RHTO_03328 (Nucleosome binding protein (Nhp6a)), Rhodotorula toruloides

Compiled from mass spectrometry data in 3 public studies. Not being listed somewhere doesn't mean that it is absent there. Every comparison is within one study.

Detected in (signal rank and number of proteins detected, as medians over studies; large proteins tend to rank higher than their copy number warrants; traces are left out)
cultured cells — rank 290 of 2800 (3 studies, 94 to 550)

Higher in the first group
xylose vs glucose as sole carbon source — Rhodotorula toruloides CBS 14 cells grown in batch bioreactor cultures under nitrogen limitation — 2.3x (n=3)
120 h stationary phase vs 48 h exponential phase — Rhodotorula toruloides cells grown on xylose in batch bioreactors — 2.3x (n=3)
168 h late stationary phase vs 48 h exponential phase — Rhodotorula toruloides cells grown on xylose in batch bioreactors — 2.5x (n=3)